Water-soluble cationic metabolites in gastrocnemius muscle of fed male C57BL/6J mice

Gastrocnemius muscle was taken from 4-month-old fed male C57BL/6J mice that had received a subcutaneous injection of saline a month earlier. These mice served as controls in a study of muscle wasting. Polar metabolites were extracted and measured by capillary electrophoresis coupled to time-of-flight mass spectrometry in positive ion mode, which captures amino acids, amines, nucleosides, carnitines and other cations.

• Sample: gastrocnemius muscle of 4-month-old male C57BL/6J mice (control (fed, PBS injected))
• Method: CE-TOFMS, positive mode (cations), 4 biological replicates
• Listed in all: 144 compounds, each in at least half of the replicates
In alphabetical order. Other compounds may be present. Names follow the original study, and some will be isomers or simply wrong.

1-Methyladenosine; 1-Methylhistamine; 1-Methylimidazole-4-acetic acid; 1-Methylnicotinamide; 1-Pyrroline-5-carboxylic acid; 2-Aminoadipic acid; 2-Aminobutyric acid; 3-Amino-2-piperidone; 3-Hydroxyisovalerylcarnitine; 3-Hydroxykynurenine; 3-Methylhistidine; 4-Guanidinobutyric acid; 4-Oxoproline; 5'-Methylthioadenosine; 5-Hydroxylysine; Acetylcholine; Adenine; Adenosine; ADMA; Alanine; Anserine; Anthranilic acid; Arginine; Argininosuccinic acid; Asparagine; Aspartic acid; beta-Alanine; beta-Alanyllysine; Betaine; Butyrylcarnitine.
CAR 3:0; CAR 3:0;DC; CAR 5:0; CAR 5:1; CAR 8:0; Carboxymethyllysine; Carnitine; Carnosine; CDP-ethanolamine; Choline; Citrulline; Creatine; Creatinine; Cystathionine; Cytidine; Cytosine; Decarboxylated S-adenosylmethionine; Deoxycytidine; Deoxyguanosine; Deoxyuridine; Dimethylglycine; Ethanolamine; GABA; gamma-Butyrobetaine; gamma-Glutamylcysteine; gamma-Glutamylglutamine; gamma-Glutamylglycine; gamma-Glutamylleucine; gamma-Glutamyllysine; gamma-Glutamylornithine.
Glu-Glu; Gluconolactone; Glutamic acid; Glutamine; Glutathione; Glutathione disulfide; Gly-Asp; Gly-Gly; Glycerol; Glycerophosphocholine; Glycerophosphoethanolamine; Glycine; Guanidoacetic acid; Guanosine; Gulonolactone; Histamine; Histidine; Homocitrulline; Homoserine; Hydroxyproline; Hypotaurine; Hypoxanthine; Imidazolelactic acid; Inosine; Isoleucine; Kynurenine; Leucine; Lysine; Methionine; Methionine sulfoxide.
N-Acetylcarnosine; N-Acetyllysine; N-Acetylserine; N-Methylarginine; N1-Acetylspermidine; N1-Methyl-4-pyridone-5-carboxamide; N5-Ethylglutamine; N6,N6,N6-Trimethyllysine; N6-Acetyllysine; N6-Formyllysine; N6-Methyllysine; Nicotinamide; NMN; O-Acetylcarnitine; Ophthalmic acid; Ornithine; Phenylalanine; Phosphorylcholine; Pipecolic acid; Proline; Putrescine; Pyridoxamine 5'-phosphate; S-(2-Carboxyethyl)cysteine; S-Adenosylhomocysteine; S-Adenosylmethionine; S-Lactoylglutathione; S-Methylcysteine; S-Methylmethionine; Sarcosine; SDMA.
Ser-Glu; Serine; Serotonin; Spermine; Stachydrine; Succinylcarnitine; Taurine; Taurocyamine; Thiamine; Thiazolidine-4-carboxylic acid; threo-beta-Methylaspartic acid; Threonine; Thymidine; trans-Glutaconic acid; Trigonelline; Trimethylamine N-oxide; Tryptophan; Tyrosine; Uracil; Urea; Uridine; Urocanic acid; Valine; Xanthine.

The list is not ordered by amount. It carries the hallmarks of skeletal muscle, including creatine, the histidine dipeptides carnosine and anserine, taurine and a range of acylcarnitines. Stachydrine and trigonelline are plant compounds that most likely come from the chow.